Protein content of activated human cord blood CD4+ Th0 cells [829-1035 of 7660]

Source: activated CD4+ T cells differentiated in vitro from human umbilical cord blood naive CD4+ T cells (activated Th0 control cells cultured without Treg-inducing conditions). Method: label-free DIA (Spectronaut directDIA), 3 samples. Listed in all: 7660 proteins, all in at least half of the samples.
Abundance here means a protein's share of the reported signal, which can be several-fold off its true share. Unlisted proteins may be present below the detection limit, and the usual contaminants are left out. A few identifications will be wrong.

| Rank | Gene | Protein id | Protein | Amount (%) |
| --- | --- | --- | --- | --- |
| 829 | CREB1 | P16220 | Cyclic AMP-responsive element-binding protein 1 | 0.013 |
| 830 | MDH1 | P40925 | Malate dehydrogenase, cytoplasmic | 0.013 |
| 831 | PREB | Q9HCU5 | Guanine nucleotide-exchange factor SEC12 | 0.013 |
| 832 | CGAS | Q8N884 | Cyclic GMP-AMP synthase | 0.013 |
| 833 | ARHGDIB | P52566 | Rho GDP-dissociation inhibitor 2 | 0.013 |
| 834 | CD2 | P06729 | T-cell surface antigen CD2 | 0.013 |
| 835 | TNPO1 | Q92973 | Transportin-1 | 0.013 |
| 836 | ERLIN2 | O94905 | Erlin-2 | 0.013 |
| 837 | PAPSS1 | O43252 | Bifunctional 3'-phosphoadenosine 5'-phosphosulfate synthase 1 | 0.013 |
| 838 | PRPF3 | O43395 | U4/U6 small nuclear ribonucleoprotein Prp3 | 0.013 |
| 839 | RPS17 | P08708 | Small ribosomal subunit protein eS17 | 0.013 |
| 840 | GRSF1 | Q12849 | G-rich sequence factor 1 | 0.013 |
| 841 | MRPL1 | Q9BYD6 | Large ribosomal subunit protein uL1m | 0.013 |
| 842 | RPS29 | P62273 | Small ribosomal subunit protein uS14 | 0.013 |
| 843 | ACAD9 | Q9H845 | Complex I assembly factor ACAD9, mitochondrial | 0.013 |
| 844 | ATAD2 | Q6PL18 | ATPase family AAA domain-containing protein 2 | 0.013 |
| 845 | GLYR1 | Q49A26 | Cytokine-like nuclear factor N-PAC | 0.013 |
| 846 | INCENP | Q9NQS7 | Inner centromere protein | 0.013 |
| 847 | BUB3 | O43684 | Mitotic checkpoint protein BUB3 | 0.013 |
| 848 | KIF22 | Q14807 | Kinesin-like protein KIF22 | 0.013 |
| 849 | UBE2I | P63279 | SUMO-conjugating enzyme UBC9 | 0.013 |
| 850 | HDGFL2 | Q7Z4V5 | Hepatoma-derived growth factor-related protein 2 | 0.013 |
| 851 | EXOSC6 | Q5RKV6 | Exosome complex component MTR3 | 0.013 |
| 852 | DAD1 | P61803 | Dolichyl-diphosphooligosaccharide--protein glycosyltransferase subunit DAD1 | 0.013 |
| 853 | UTP15 | Q8TED0 | U3 small nucleolar RNA-associated protein 15 homolog | 0.013 |
| 854 | NUP58 | Q9BVL2 | Nucleoporin p58/p45 | 0.013 |
| 855 | CWC15 | Q9P013 | Spliceosome-associated protein CWC15 homolog | 0.013 |
| 856 | SRP14 | P37108 | Signal recognition particle 14 kDa protein | 0.013 |
| 857 | PRPF38A | Q8NAV1 | Pre-mRNA-splicing factor 38A | 0.013 |
| 858 | MTX1 | Q13505 | Metaxin-1 | 0.013 |
| 859 | FKBP8 | Q14318 | Peptidyl-prolyl cis-trans isomerase FKBP8 | 0.013 |
| 860 | RPLP2 | P05387 | Large ribosomal subunit protein P2 | 0.013 |
| 861 | DHX16 | O60231 | Pre-mRNA-splicing factor ATP-dependent RNA helicase DHX16 | 0.013 |
| 862 | FEN1 | P39748 | Flap endonuclease 1 | 0.013 |
| 863 | EMC2 | Q15006 | ER membrane protein complex subunit 2 | 0.013 |
| 864 | CYRIB | Q9NUQ9 | CYFIP-related Rac1 interactor B | 0.013 |
| 865 | MRPL45 | Q9BRJ2 | Large ribosomal subunit protein mL45 | 0.012 |
| 866 | LGALS9 | O00182 | Galectin-9 | 0.012 |
| 867 | MRPS23 | Q9Y3D9 | Small ribosomal subunit protein mS23 | 0.012 |
| 868 | SLC25A10 | Q9UBX3 | Mitochondrial dicarboxylate carrier | 0.012 |
| 869 | AP2B1 | P63010 | AP-2 complex subunit beta | 0.012 |
| 870 | TXNDC5 | Q8NBS9 | Thioredoxin domain-containing protein 5 | 0.012 |
| 871 | MRPL9 | Q9BYD2 | Large ribosomal subunit protein bL9m | 0.012 |
| 872 | H2AC21 | Q8IUE6 | Histone H2A type 2-B | 0.012 |
| 873 | MDC1 | Q14676 | Mediator of DNA damage checkpoint protein 1 | 0.012 |
| 874 | PPP2R1A | P30153 | Serine/threonine-protein phosphatase 2A 65 kDa regulatory subunit A alpha isoform | 0.012 |
| 875 | SUB1 | P53999 | Activated RNA polymerase II transcriptional coactivator p15 | 0.012 |
| 876 | SMPD4 | Q9NXE4 | Sphingomyelin phosphodiesterase 4 | 0.012 |
| 877 | TIAL1 | Q01085 | Nucleolysin TIAR | 0.012 |
| 878 | EMC7 | Q9NPA0 | Endoplasmic reticulum membrane protein complex subunit 7 | 0.012 |
| 879 | ANXA2 | P07355 | Annexin A2 | 0.012 |
| 880 | KRAS | P01116 | GTPase KRas | 0.012 |
| 881 | SLC2A3 | P11169 | Solute carrier family 2, facilitated glucose transporter member 3 | 0.012 |
| 882 | CCT2 | P78371 | T-complex protein 1 subunit beta | 0.012 |
| 883 | ERAP1 | Q9NZ08 | Endoplasmic reticulum aminopeptidase 1 | 0.012 |
| 884 | NSF | P46459 | Vesicle-fusing ATPase | 0.012 |
| 885 | PYCR2 | Q96C36 | Pyrroline-5-carboxylate reductase 2 | 0.012 |
| 886 | CCT7 | Q99832 | T-complex protein 1 subunit eta | 0.012 |
| 887 | NOP14 | P78316 | Nucleolar protein 14 | 0.012 |
| 888 | WDR74 | Q6RFH5 | WD repeat-containing protein 74 | 0.012 |
| 889 | AATF | Q9NY61 | Protein AATF | 0.012 |
| 890 | ARMCX3 | Q9UH62 | Armadillo repeat-containing X-linked protein 3 | 0.012 |
| 891 | CSTF1 | Q05048 | Cleavage stimulation factor subunit 1 | 0.012 |
| 892 | NUP188 | Q5SRE5 | Nucleoporin NUP188 | 0.012 |
| 893 | TEX10 | Q9NXF1 | Testis-expressed protein 10 | 0.012 |
| 894 | RMDN1 | Q96DB5 | Regulator of microtubule dynamics protein 1 | 0.012 |
| 895 | FKBP1A | P62942 | Peptidyl-prolyl cis-trans isomerase FKBP1A | 0.012 |
| 896 | RFC4 | P35249 | Replication factor C subunit 4 | 0.012 |
| 897 | RBM10 | P98175 | RNA-binding protein 10 | 0.012 |
| 898 | SRP68 | Q9UHB9 | Signal recognition particle subunit SRP68 | 0.012 |
| 899 | IVD | P26440 | Isovaleryl-CoA dehydrogenase, mitochondrial | 0.012 |
| 900 | PYCR1 | P32322 | Pyrroline-5-carboxylate reductase 1, mitochondrial | 0.012 |
| 901 | TM9SF2 | Q99805 | Transmembrane 9 superfamily member 2 | 0.012 |
| 902 | UTP4 | Q969X6 | U3 small nucleolar RNA-associated protein 4 homolog | 0.012 |
| 903 | ARGLU1 | Q9NWB6 | Arginine and glutamate-rich protein 1 | 0.012 |
| 904 | ZFR | Q96KR1 | Zinc finger RNA-binding protein | 0.012 |
| 905 | GNAS | P63092 | Guanine nucleotide-binding protein G(s) subunit alpha isoforms short | 0.012 |
| 906 | ERAP2 | Q6P179 | Endoplasmic reticulum aminopeptidase 2 | 0.012 |
| 907 | NUP88 | Q99567 | Nuclear pore complex protein Nup88 | 0.012 |
| 908 | BCAS2 | O75934 | Pre-mRNA-splicing factor SPF27 | 0.012 |
| 909 | RHOT2 | Q8IXI1 | Mitochondrial Rho GTPase 2 | 0.012 |
| 910 | DDX6 | P26196 | Probable ATP-dependent RNA helicase DDX6 | 0.012 |
| 911 | ACSL3 | O95573 | Fatty acid CoA ligase Acsl3 | 0.012 |
| 912 | ZNF548 | Q8NEK5 | Zinc finger protein 548 | 0.012 |
| 913 | RRP15 | Q9Y3B9 | RRP15-like protein | 0.012 |
| 914 | IL2RG | P31785 | Cytokine receptor common subunit gamma | 0.012 |
| 915 | ETFA | P13804 | Electron transfer flavoprotein subunit alpha, mitochondrial | 0.012 |
| 916 | PTCD3 | Q96EY7 | Small ribosomal subunit protein mS39 | 0.012 |
| 917 | LGALS1 | P09382 | Galectin-1 | 0.012 |
| 918 | NOMO2 | Q5JPE7 | BOS complex subunit NOMO2 | 0.012 |
| 919 | TECR | Q9NZ01 | Very-long-chain enoyl-CoA reductase | 0.012 |
| 920 | IPO5 | O00410 | Importin-5 | 0.012 |
| 921 | RALB | P11234 | Ras-related protein Ral-B | 0.012 |
| 922 | GATAD2A | Q86YP4 | Transcriptional repressor p66-alpha | 0.011 |
| 923 | BRD4 | O60885 | Bromodomain-containing protein 4 | 0.011 |
| 924 | STMN1 | P16949 | Stathmin | 0.011 |
| 925 | GRPEL1 | Q9HAV7 | GrpE protein homolog 1, mitochondrial | 0.011 |
| 926 | NKRF | O15226 | NF-kappa-B-repressing factor | 0.011 |
| 927 | PAK1IP1 | Q9NWT1 | p21-activated protein kinase-interacting protein 1 | 0.011 |
| 928 | DARS1 | P14868 | Aspartate--tRNA ligase, cytoplasmic | 0.011 |
| 929 | POLR2A | P24928 | DNA-directed RNA polymerase II subunit RPB1 | 0.011 |
| 930 | PDF | Q9HBH1 | Peptide deformylase, mitochondrial | 0.011 |
| 931 | FLOT2 | Q14254 | Flotillin-2 | 0.011 |
| 932 | DDX24 | Q9GZR7 | ATP-dependent RNA helicase DDX24 | 0.011 |
| 933 | MRPS22 | P82650 | Small ribosomal subunit protein mS22 | 0.011 |
| 934 | FUNDC2 | Q9BWH2 | FUN14 domain-containing protein 2 | 0.011 |
| 935 | MRPL43 | Q8N983 | Large ribosomal subunit protein mL43 | 0.011 |
| 936 | MRPL11 | Q9Y3B7 | Large ribosomal subunit protein uL11m | 0.011 |
| 937 | YWHAE | P62258 | 14-3-3 protein epsilon | 0.011 |
| 938 | NOP16 | Q9Y3C1 | Nucleolar protein 16 | 0.011 |
| 939 | PTPRCAP | Q14761 | Protein tyrosine phosphatase receptor type C-associated protein | 0.011 |
| 940 | HCFC1 | P51610 | Host cell factor 1 | 0.011 |
| 941 | ACTR3 | P61158 | Actin-related protein 3 | 0.011 |
| 942 | SEC61B | P60468 | Protein transport protein Sec61 subunit beta | 0.011 |
| 943 | PPP1CC | P36873 | Serine/threonine-protein phosphatase PP1-gamma catalytic subunit | 0.011 |
| 944 | FLNA | P21333 | Filamin-A | 0.011 |
| 945 | SCFD1 | Q8WVM8 | Sec1 family domain-containing protein 1 | 0.011 |
| 946 | XAB2 | Q9HCS7 | Pre-mRNA-splicing factor SYF1 | 0.011 |
| 947 | EEF1B2 | P24534 | Elongation factor 1-beta | 0.011 |
| 948 | RPA3 | P35244 | Replication protein A 14 kDa subunit | 0.011 |
| 949 | NCBP1 | Q09161 | Nuclear cap-binding protein subunit 1 | 0.011 |
| 950 | MYH10 | P35580 | Myosin-10 | 0.011 |
| 951 | CAP1 | Q01518 | Adenylyl cyclase-associated protein 1 | 0.011 |
| 952 | CDK1 | P06493 | Cyclin-dependent kinase 1 | 0.011 |
| 953 | GIMAP5 | Q96F15 | GTPase IMAP family member 5 | 0.011 |
| 954 | APRT | P07741 | Adenine phosphoribosyltransferase | 0.011 |
| 955 | CDK5RAP3 | Q96JB5 | CDK5 regulatory subunit-associated protein 3 | 0.011 |
| 956 | PSMA1 | P25786 | Proteasome subunit alpha type-1 | 0.011 |
| 957 | TSPO | P30536 | Translocator protein | 0.011 |
| 958 | SP100 | P23497 | Nuclear autoantigen Sp-100 | 0.011 |
| 959 | SLC35A4 | L0R6Q1 | SLC35A4 upstream open reading frame protein | 0.011 |
| 960 | PGAM1 | P18669 | Phosphoglycerate mutase 1 | 0.011 |
| 961 | HSPH1 | Q92598 | Heat shock protein 105 kDa | 0.011 |
| 962 | EPRS1 | P07814 | Bifunctional glutamate/proline--tRNA ligase | 0.011 |
| 963 | CDCA8 | Q53HL2 | Borealin | 0.011 |
| 964 | CAMK2D | Q13557 | Calcium/calmodulin-dependent protein kinase type II subunit delta | 0.011 |
| 965 | RPS27 | P42677 | Small ribosomal subunit protein eS27 | 0.011 |
| 966 | DCAF13 | Q9NV06 | DDB1- and CUL4-associated factor 13 | 0.011 |
| 967 | PRXL2A | Q9BRX8 | Peroxiredoxin-like 2A | 0.011 |
| 968 | CDC42 | P60953 | Cell division control protein 42 homolog | 0.011 |
| 969 | PPP2CA | P67775 | Serine/threonine-protein phosphatase 2A catalytic subunit alpha isoform | 0.011 |
| 970 | MBNL1 | Q9NR56 | Muscleblind-like protein 1 | 0.011 |
| 971 | YES1 | P07947 | Tyrosine-protein kinase Yes | 0.011 |
| 972 | NIPSNAP1 | Q9BPW8 | Protein NipSnap homolog 1 | 0.011 |
| 973 | ACTR2 | P61160 | Actin-related protein 2 | 0.011 |
| 974 | FAU | P62861 | Ubiquitin-like FUBI-ribosomal protein eS30 fusion protein | 0.011 |
| 975 | TPM3 | P06753 | Tropomyosin alpha-3 chain | 0.011 |
| 976 | MBOAT7 | Q96N66 | Membrane-bound acylglycerophosphatidylinositol O-acyltransferase MBOAT7 | 0.011 |
| 977 | YTHDC1 | Q96MU7 | YTH domain-containing protein 1 | 0.011 |
| 978 | WDR43 | Q15061 | WD repeat-containing protein 43 | 0.011 |
| 979 | RFC2 | P35250 | Replication factor C subunit 2 | 0.011 |
| 980 | PPIF | P30405 | Peptidyl-prolyl cis-trans isomerase F, mitochondrial | 0.011 |
| 981 | TCERG1 | O14776 | Transcription elongation regulator 1 | 0.011 |
| 982 | COPB2 | P35606 | Coatomer subunit beta' | 0.011 |
| 983 | MYL6B | P14649 | Myosin light chain 6B | 0.011 |
| 984 | RAE1 | P78406 | mRNA export factor RAE1 | 0.011 |
| 985 | PPIL1 | Q9Y3C6 | Peptidyl-prolyl cis-trans isomerase-like 1 | 0.011 |
| 986 | EZR | P15311 | Ezrin | 0.011 |
| 987 | MCCC2 | Q9HCC0 | Methylcrotonoyl-CoA carboxylase beta chain, mitochondrial | 0.011 |
| 988 | CENPF | P49454 | Centromere protein F | 0.011 |
| 989 | THEM6 | Q8WUY1 | Protein THEM6 | 0.011 |
| 990 | LMNA | P02545 | Prelamin-A/C | 0.01 |
| 991 | FKBP2 | P26885 | Peptidyl-prolyl cis-trans isomerase FKBP2 | 0.01 |
| 992 | ATAD1 | Q8NBU5 | Outer mitochondrial transmembrane helix translocase | 0.01 |
| 993 | HMGB2 | P26583 | High mobility group protein B2 | 0.01 |
| 994 | PPIE | Q9UNP9 | Peptidyl-prolyl cis-trans isomerase E | 0.01 |
| 995 | ACSL1 | P33121 | Long-chain-fatty-acid--CoA ligase 1 | 0.01 |
| 996 | PHGDH | O43175 | D-3-phosphoglycerate dehydrogenase | 0.01 |
| 997 | CHAF1B | Q13112 | Chromatin assembly factor 1 subunit B | 0.01 |
| 998 | CERS2 | Q96G23 | Ceramide synthase 2 | 0.01 |
| 999 | RTRAF | Q9Y224 | RNA transcription, translation and transport factor protein | 0.01 |
| 1000 | STIP1 | P31948 | Stress-induced-phosphoprotein 1 | 0.01 |
| 1001 | EIF2S3 | P41091 | Eukaryotic translation initiation factor 2 subunit 3 | 0.01 |
| 1002 | SIN3A | Q96ST3 | Paired amphipathic helix protein Sin3a | 0.01 |
| 1003 | NOP9 | Q86U38 | Nucleolar protein 9 | 0.01 |
| 1004 | PNO1 | Q9NRX1 | RNA-binding protein PNO1 | 0.01 |
| 1005 | TSFM | P43897 | Elongation factor Ts, mitochondrial | 0.01 |
| 1006 | CD4 | P01730 | T-cell surface glycoprotein CD4 | 0.01 |
| 1007 | UPF1 | Q92900 | Regulator of nonsense transcripts 1 | 0.01 |
| 1008 | USP39 | Q53GS9 | Ubiquitin carboxyl-terminal hydrolase 39 | 0.01 |
| 1009 | COX20 | Q5RI15 | Cytochrome c oxidase assembly protein COX20, mitochondrial | 0.01 |
| 1010 | SCD | O00767 | Stearoyl-CoA desaturase | 0.01 |
| 1011 | TMEM165 | Q9HC07 | Putative divalent cation/proton antiporter TMEM165 | 0.01 |
| 1012 | DDB2 | Q92466 | DNA damage-binding protein 2 | 0.01 |
| 1013 | TMX3 | Q96JJ7 | Protein disulfide-isomerase TMX3 | 0.01 |
| 1014 | TRIM28 | Q13263 | Transcription intermediary factor 1-beta | 0.01 |
| 1015 | IARS1 | P41252 | Isoleucine--tRNA ligase, cytoplasmic | 0.01 |
| 1016 | EEF1D | P29692 | Elongation factor 1-delta | 0.01 |
| 1017 | TRA2A | Q13595 | Transformer-2 protein homolog alpha | 0.01 |
| 1018 | MRPL13 | Q9BYD1 | Large ribosomal subunit protein uL13m | 0.01 |
| 1019 | MT-ATP8 | P03928 | ATP synthase F(0) complex subunit 8 | 0.01 |
| 1020 | NCBP3 | Q53F19 | Nuclear cap-binding protein subunit 3 | 0.01 |
| 1021 | ACSL4 | O60488 | Long-chain-fatty-acid--CoA ligase 4 | 0.01 |
| 1022 | POLR2B | P30876 | DNA-directed RNA polymerase II subunit RPB2 | 0.01 |
| 1023 | CCT6A | P40227 | T-complex protein 1 subunit zeta | 0.01 |
| 1024 | DNMT3A | Q9Y6K1 | DNA (cytosine-5)-methyltransferase 3A | 0.01 |
| 1025 | UGGT1 | Q9NYU2 | UDP-glucose:glycoprotein glucosyltransferase 1 | 0.01 |
| 1026 | EXOSC7 | Q15024 | Exosome complex component RRP42 | 0.01 |
| 1027 | TKT | P29401 | Transketolase | 0.01 |
| 1028 | ARMC1 | Q9NVT9 | Armadillo repeat-containing protein 1 | 0.01 |
| 1029 | MRPL50 | Q8N5N7 | Large ribosomal subunit protein mL50 | 0.01 |
| 1030 | ECSIT | Q9BQ95 | Evolutionarily conserved signaling intermediate in Toll pathway, mitochondrial | 0.01 |
| 1031 | POLDIP2 | Q9Y2S7 | Polymerase delta-interacting protein 2 | 0.01 |
| 1032 | TEX264 | Q9Y6I9 | Testis-expressed protein 264 | 0.01 |
| 1033 | RRBP1 | Q9P2E9 | Ribosome-binding protein 1 | 0.01 |
| 1034 | PTRH2 | Q9Y3E5 | Peptidyl-tRNA hydrolase 2, mitochondrial | 0.01 |
| 1035 | TREX1 | Q9NSU2 | Three-prime repair exonuclease 1 | 0.01 |